Title: Fecal proteome of gnotobiotic control mice colonized with Bacteroides caecimuris and Akkermansia muciniphila (1 to 88 of 3908)

Germ-free mice without the intestinal epithelial deletion of Hsp60 were colonized with Bacteroides caecimuris together with the mucin-degrading bacterium Akkermansia muciniphila. Their feces were analysed by metaproteomics. Proteins were assigned to the mouse host or to either bacterium.

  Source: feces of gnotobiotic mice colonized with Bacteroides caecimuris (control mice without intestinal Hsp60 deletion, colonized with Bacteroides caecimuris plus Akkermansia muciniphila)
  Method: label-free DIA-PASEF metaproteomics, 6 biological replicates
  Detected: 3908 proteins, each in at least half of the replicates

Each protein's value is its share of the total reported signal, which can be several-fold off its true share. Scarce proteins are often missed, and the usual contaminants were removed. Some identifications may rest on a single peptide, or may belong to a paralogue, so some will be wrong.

{"Rank": 1, "Gene": "Zg16", "Description": "Zymogen granule membrane protein 16", "Matched species": "Mus musculus", "Amount (ppm)": 15000, "Detected in": "6/6"}
{"Rank": 2, "Gene": "A4V03_07985", "Description": "DUF4465 domain-containing protein", "Matched species": "Bacteroides caecimuris", "Amount (ppm)": 12000, "Detected in": "6/6"}
{"Rank": 3, "Gene": "Iap", "Description": "Intestinal-type alkaline phosphatase", "Matched species": "Mus musculus", "Amount (ppm)": 11000, "Detected in": "6/6"}
{"Rank": 4, "Gene": "Jchain", "Description": "Immunoglobulin J chain", "Matched species": "Mus musculus", "Amount (ppm)": 9900, "Detected in": "6/6"}
{"Rank": 5, "Gene": "A4V03_06665", "Description": "Porin", "Matched species": "Bacteroides caecimuris", "Amount (ppm)": 8000, "Detected in": "6/6"}
{"Rank": 6, "Gene": "gap", "Description": "Glyceraldehyde-3-phosphate dehydrogenase", "Matched species": "Bacteroides caecimuris", "Amount (ppm)": 7900, "Detected in": "6/6"}
{"Rank": 7, "Gene": "Igkc", "Description": "Immunoglobulin kappa constant", "Matched species": "Mus musculus", "Amount (ppm)": 7100, "Detected in": "6/6"}
{"Rank": 8, "Gene": "xylA", "Description": "Xylose isomerase", "Matched species": "Bacteroides caecimuris", "Amount (ppm)": 6600, "Detected in": "6/6"}
{"Rank": 9, "Gene": "Prss2", "Description": "Anionic trypsin-2", "Matched species": "Mus musculus", "Amount (ppm)": 6500, "Detected in": "6/6"}
{"Rank": 10, "Gene": "Anpep", "Description": "Aminopeptidase N", "Matched species": "Mus musculus", "Amount (ppm)": 6500, "Detected in": "6/6"}
{"Rank": 11, "Gene": "A4V03_07995", "Description": "DUF4971 domain-containing protein", "Matched species": "Bacteroides caecimuris", "Amount (ppm)": 6300, "Detected in": "6/6"}
{"Rank": 12, "Gene": "Lypd8", "Description": "Ly6/PLAUR domain-containing protein 8", "Matched species": "Mus musculus", "Amount (ppm)": 6300, "Detected in": "5/6"}
{"Rank": 13, "Gene": "Gp2", "Description": "Pancreatic secretory granule membrane major glycoprotein GP2", "Matched species": "Mus musculus", "Amount (ppm)": 6100, "Detected in": "6/6"}
{"Rank": 14, "Gene": "Sod1", "Description": "Superoxide dismutase [Cu-Zn]", "Matched species": "Mus musculus", "Amount (ppm)": 6100, "Detected in": "6/6"}
{"Rank": 15, "Gene": "pckA", "Description": "Phosphoenolpyruvate carboxykinase (ATP)", "Matched species": "Bacteroides caecimuris", "Amount (ppm)": 6000, "Detected in": "6/6"}
{"Rank": 16, "Gene": "A4V03_12630", "Description": "2,6-beta-D-fructofuranosidase", "Matched species": "Bacteroides caecimuris", "Amount (ppm)": 5700, "Detected in": "6/6"}
{"Rank": 17, "Gene": "Dmbt1", "Description": "Scavenger receptor cysteine-rich domain-containing protein DMBT1", "Matched species": "Mus musculus", "Amount (ppm)": 5600, "Detected in": "6/6"}
{"Rank": 18, "Gene": "A4V03_00215", "Description": "RagB/SusD family nutrient uptake outer membrane protein", "Matched species": "Bacteroides caecimuris", "Amount (ppm)": 5500, "Detected in": "6/6"}
{"Rank": 19, "Gene": "Chia", "Description": "Acidic mammalian chitinase", "Matched species": "Mus musculus", "Amount (ppm)": 5500, "Detected in": "6/6"}
{"Rank": 20, "Gene": "A4V03_13405", "Description": "Flagellar motor protein MotA", "Matched species": "Bacteroides caecimuris", "Amount (ppm)": 5500, "Detected in": "6/6"}
{"Rank": 21, "Gene": "Ca6", "Description": "Carbonic anhydrase 6", "Matched species": "Mus musculus", "Amount (ppm)": 5100, "Detected in": "6/6"}
{"Rank": 22, "Gene": "Cela3b", "Description": "Chymotrypsin-like elastase family member 3B", "Matched species": "Mus musculus", "Amount (ppm)": 5000, "Detected in": "6/6"}
{"Rank": 23, "Gene": "Naaladl1", "Description": "Aminopeptidase NAALADL1", "Matched species": "Mus musculus", "Amount (ppm)": 4900, "Detected in": "6/6"}
{"Rank": 24, "Gene": "A4V03_17410", "Description": "Uncharacterized protein", "Matched species": "Bacteroides caecimuris", "Amount (ppm)": 4800, "Detected in": "6/6"}
{"Rank": 25, "Gene": "tuf", "Description": "Elongation factor Tu", "Matched species": "Bacteroides caecimuris", "Amount (ppm)": 4700, "Detected in": "6/6"}
{"Rank": 26, "Gene": "A4V03_05935", "Description": "Reverse rubrerythrin", "Matched species": "Bacteroides caecimuris", "Amount (ppm)": 4600, "Detected in": "6/6"}
{"Rank": 27, "Gene": "Cuzd1", "Description": "CUB and zona pellucida-like domain-containing protein 1", "Matched species": "Mus musculus", "Amount (ppm)": 4600, "Detected in": "6/6"}
{"Rank": 28, "Gene": "A4V03_13180", "Description": "DUF5018 domain-containing protein", "Matched species": "Bacteroides caecimuris", "Amount (ppm)": 4500, "Detected in": "6/6"}
{"Rank": 29, "Gene": "Cdh17", "Description": "Cadherin-17", "Matched species": "Mus musculus", "Amount (ppm)": 4400, "Detected in": "6/6"}
{"Rank": 30, "Gene": "P01878", "Description": "Ig alpha chain C region", "Matched species": "Mus musculus", "Amount (ppm)": 4400, "Detected in": "6/6"}
{"Rank": 31, "Gene": "A4V03_12210", "Description": "Alpha-N-arabinofuranosidase", "Matched species": "Bacteroides caecimuris", "Amount (ppm)": 4400, "Detected in": "6/6"}
{"Rank": 32, "Gene": "P01631", "Description": "Ig kappa chain V-II region 26-10", "Matched species": "Mus musculus", "Amount (ppm)": 4300, "Detected in": "6/6"}
{"Rank": 33, "Gene": "Selenbp1", "Description": "Methanethiol oxidase", "Matched species": "Mus musculus", "Amount (ppm)": 4300, "Detected in": "6/6"}
{"Rank": 34, "Gene": "A4V03_05775", "Description": "NIF system FeS cluster assembly NifU N-terminal domain-containing protein", "Matched species": "Bacteroides caecimuris", "Amount (ppm)": 4200, "Detected in": "6/6"}
{"Rank": 35, "Gene": "A4V03_13880", "Description": "DUF1080 domain-containing protein", "Matched species": "Bacteroides caecimuris", "Amount (ppm)": 4200, "Detected in": "6/6"}
{"Rank": 36, "Gene": "A4V03_13125", "Description": "Glutamate dehydrogenase", "Matched species": "Bacteroides caecimuris", "Amount (ppm)": 4200, "Detected in": "6/6"}
{"Rank": 37, "Gene": "Itln1", "Description": "Intelectin-1a", "Matched species": "Mus musculus", "Amount (ppm)": 4100, "Detected in": "6/6"}
{"Rank": 38, "Gene": "A4V03_00220", "Description": "SusC/RagA family protein", "Matched species": "Bacteroides caecimuris", "Amount (ppm)": 4100, "Detected in": "6/6"}
{"Rank": 39, "Gene": "A4V03_07990", "Description": "Cell surface protein", "Matched species": "Bacteroides caecimuris", "Amount (ppm)": 4100, "Detected in": "6/6"}
{"Rank": 40, "Gene": "A4V03_10190", "Description": "P-II family nitrogen regulator", "Matched species": "Bacteroides caecimuris", "Amount (ppm)": 4000, "Detected in": "6/6"}
{"Rank": 41, "Gene": "Serpinb6", "Description": "Serpin B6", "Matched species": "Mus musculus", "Amount (ppm)": 4000, "Detected in": "6/6"}
{"Rank": 42, "Gene": "A4V03_14280", "Description": "RagB/SusD family nutrient uptake outer membrane protein", "Matched species": "Bacteroides caecimuris", "Amount (ppm)": 3900, "Detected in": "6/6"}
{"Rank": 43, "Gene": "A4V03_05770", "Description": "GGGtGRT protein", "Matched species": "Bacteroides caecimuris", "Amount (ppm)": 3800, "Detected in": "6/6"}
{"Rank": 44, "Gene": "sdhA", "Description": "succinate dehydrogenase", "Matched species": "Bacteroides caecimuris", "Amount (ppm)": 3800, "Detected in": "6/6"}
{"Rank": 45, "Gene": "Pigr", "Description": "Polymeric immunoglobulin receptor", "Matched species": "Mus musculus", "Amount (ppm)": 3800, "Detected in": "6/6"}
{"Rank": 46, "Gene": "Clca1", "Description": "Calcium-activated chloride channel regulator 1", "Matched species": "Mus musculus", "Amount (ppm)": 3700, "Detected in": "6/6"}
{"Rank": 47, "Gene": "Cela2a", "Description": "Chymotrypsin-like elastase family member 2A", "Matched species": "Mus musculus", "Amount (ppm)": 3700, "Detected in": "6/6"}
{"Rank": 48, "Gene": "Tspan8", "Description": "Tetraspanin-8", "Matched species": "Mus musculus", "Amount (ppm)": 3700, "Detected in": "6/6"}
{"Rank": 49, "Gene": "A4V03_06290", "Description": "ISAs1 family transposase", "Matched species": "Bacteroides caecimuris", "Amount (ppm)": 3600, "Detected in": "6/6"}
{"Rank": 50, "Gene": "Amuc_1417", "Description": "Glyceraldehyde-3-phosphate dehydrogenase", "Matched species": "Akkermansia muciniphila", "Amount (ppm)": 3600, "Detected in": "6/6"}
{"Rank": 51, "Gene": "Muc2", "Description": "Mucin-2", "Matched species": "Mus musculus", "Amount (ppm)": 3400, "Detected in": "6/6"}
{"Rank": 52, "Gene": "Mep1b", "Description": "Meprin A subunit beta", "Matched species": "Mus musculus", "Amount (ppm)": 3400, "Detected in": "6/6"}
{"Rank": 53, "Gene": "Defa1/Defa2/Defa3/…", "Description": "Alpha-defensin 1", "Matched species": "Mus musculus", "Amount (ppm)": 3400, "Detected in": "5/6"}
{"Rank": 54, "Gene": "Ctrb1", "Description": "Chymotrypsinogen B", "Matched species": "Mus musculus", "Amount (ppm)": 3200, "Detected in": "6/6"}
{"Rank": 55, "Gene": "A4V03_12640", "Description": "SusC/RagA family TonB-linked outer membrane protein", "Matched species": "Bacteroides caecimuris", "Amount (ppm)": 3200, "Detected in": "6/6"}
{"Rank": 56, "Gene": "Cdhr2", "Description": "Cadherin-related family member 2", "Matched species": "Mus musculus", "Amount (ppm)": 3200, "Detected in": "6/6"}
{"Rank": 57, "Gene": "Klk1", "Description": "Kallikrein-1", "Matched species": "Mus musculus", "Amount (ppm)": 3200, "Detected in": "6/6"}
{"Rank": 58, "Gene": "mdh", "Description": "Malate dehydrogenase", "Matched species": "Bacteroides caecimuris", "Amount (ppm)": 3100, "Detected in": "6/6"}
{"Rank": 59, "Gene": "kduI", "Description": "4-deoxy-L-threo-5-hexosulose-uronate ketol-isomerase", "Matched species": "Bacteroides caecimuris", "Amount (ppm)": 3000, "Detected in": "6/6"}
{"Rank": 60, "Gene": "A4V03_10200", "Description": "Glutamine synthetase type III", "Matched species": "Bacteroides caecimuris", "Amount (ppm)": 3000, "Detected in": "6/6"}
{"Rank": 61, "Gene": "A4V03_13885", "Description": "Oxidoreductase", "Matched species": "Bacteroides caecimuris", "Amount (ppm)": 3000, "Detected in": "6/6"}
{"Rank": 62, "Gene": "A4V03_01485", "Description": "Outer membrane protein beta-barrel domain-containing protein", "Matched species": "Bacteroides caecimuris", "Amount (ppm)": 2900, "Detected in": "6/6"}
{"Rank": 63, "Gene": "A4V03_00210", "Description": "SusC/RagA family TonB-linked outer membrane protein", "Matched species": "Bacteroides caecimuris", "Amount (ppm)": 2900, "Detected in": "6/6"}
{"Rank": 64, "Gene": "Ace", "Description": "Angiotensin-converting enzyme", "Matched species": "Mus musculus", "Amount (ppm)": 2900, "Detected in": "6/6"}
{"Rank": 65, "Gene": "Defa20", "Description": "Alpha-defensin 20", "Matched species": "Mus musculus", "Amount (ppm)": 2800, "Detected in": "6/6"}
{"Rank": 66, "Gene": "Leg1", "Description": "Protein LEG1 homolog", "Matched species": "Mus musculus", "Amount (ppm)": 2800, "Detected in": "6/6"}
{"Rank": 67, "Gene": "A4V03_05785", "Description": "DUF1735 domain-containing protein", "Matched species": "Bacteroides caecimuris", "Amount (ppm)": 2800, "Detected in": "6/6"}
{"Rank": 68, "Gene": "A4V03_14320", "Description": "SusC/RagA family TonB-linked outer membrane protein", "Matched species": "Bacteroides caecimuris", "Amount (ppm)": 2800, "Detected in": "6/6"}
{"Rank": 69, "Gene": "acpP", "Description": "Acyl carrier protein", "Matched species": "Bacteroides caecimuris", "Amount (ppm)": 2800, "Detected in": "6/6"}
{"Rank": 70, "Gene": "A4V03_10185", "Description": "Uncharacterized protein", "Matched species": "Bacteroides caecimuris", "Amount (ppm)": 2800, "Detected in": "6/6"}
{"Rank": 71, "Gene": "A4V03_17915", "Description": "beta-glucosidase", "Matched species": "Bacteroides caecimuris", "Amount (ppm)": 2800, "Detected in": "6/6"}
{"Rank": 72, "Gene": "Xpnpep2", "Description": "Xaa-Pro aminopeptidase 2", "Matched species": "Mus musculus", "Amount (ppm)": 2700, "Detected in": "6/6"}
{"Rank": 73, "Gene": "Mme", "Description": "Neprilysin", "Matched species": "Mus musculus", "Amount (ppm)": 2600, "Detected in": "6/6"}
{"Rank": 74, "Gene": "Sh3d21", "Description": "SH3 domain-containing protein 21", "Matched species": "Mus musculus", "Amount (ppm)": 2600, "Detected in": "5/6"}
{"Rank": 75, "Gene": "A4V03_01715", "Description": "RagB/SusD family nutrient uptake outer membrane protein", "Matched species": "Bacteroides caecimuris", "Amount (ppm)": 2600, "Detected in": "6/6"}
{"Rank": 76, "Gene": "A4V03_00925", "Description": "Alpha-mannosidase", "Matched species": "Bacteroides caecimuris", "Amount (ppm)": 2600, "Detected in": "6/6"}
{"Rank": 77, "Gene": "Asah2", "Description": "Neutral ceramidase", "Matched species": "Mus musculus", "Amount (ppm)": 2600, "Detected in": "6/6"}
{"Rank": 78, "Gene": "Krt18/Krt13/Krt19/…", "Description": "Keratin, type I cytoskeletal 18", "Matched species": "Mus musculus", "Amount (ppm)": 2600, "Detected in": "6/6"}
{"Rank": 79, "Gene": "Clca4a", "Description": "Calcium-activated chloride channel regulator 4A", "Matched species": "Mus musculus", "Amount (ppm)": 2500, "Detected in": "6/6"}
{"Rank": 80, "Gene": "serC", "Description": "Phosphoserine aminotransferase", "Matched species": "Bacteroides caecimuris", "Amount (ppm)": 2500, "Detected in": "6/6"}
{"Rank": 81, "Gene": "Ace2", "Description": "Angiotensin-converting enzyme 2", "Matched species": "Mus musculus", "Amount (ppm)": 2500, "Detected in": "6/6"}
{"Rank": 82, "Gene": "rplD", "Description": "Large ribosomal subunit protein uL4", "Matched species": "Bacteroides caecimuris", "Amount (ppm)": 2500, "Detected in": "6/6"}
{"Rank": 83, "Gene": "A4V03_12445", "Description": "Class II fructose-1,6-bisphosphate aldolase", "Matched species": "Bacteroides caecimuris", "Amount (ppm)": 2500, "Detected in": "6/6"}
{"Rank": 84, "Gene": "A4V03_01710", "Description": "SusC/RagA family TonB-linked outer membrane protein", "Matched species": "Bacteroides caecimuris", "Amount (ppm)": 2500, "Detected in": "6/6"}
{"Rank": 85, "Gene": "A4V03_17900", "Description": "SusC/RagA family protein", "Matched species": "Bacteroides caecimuris", "Amount (ppm)": 2500, "Detected in": "6/6"}
{"Rank": 86, "Gene": "A4V03_12595", "Description": "Pyruvate:ferredoxin (Flavodoxin) oxidoreductase", "Matched species": "Bacteroides caecimuris", "Amount (ppm)": 2500, "Detected in": "6/6"}
{"Rank": 87, "Gene": "A4V03_00225", "Description": "RagB/SusD family nutrient uptake outer membrane protein", "Matched species": "Bacteroides caecimuris", "Amount (ppm)": 2400, "Detected in": "6/6"}
{"Rank": 88, "Gene": "Cldn7", "Description": "Claudin-7", "Matched species": "Mus musculus", "Amount (ppm)": 2400, "Detected in": "6/6"}

Host mucosal immune proteins rank high, including the IgA-associated J chain, the polymeric immunoglobulin receptor and immunoglobulin constant regions. They appear with epithelial and pancreatic secretions and Bacteroides nutrient-uptake proteins. Akkermansia proteins such as its glyceraldehyde-3-phosphate dehydrogenase also appear among the abundant rows.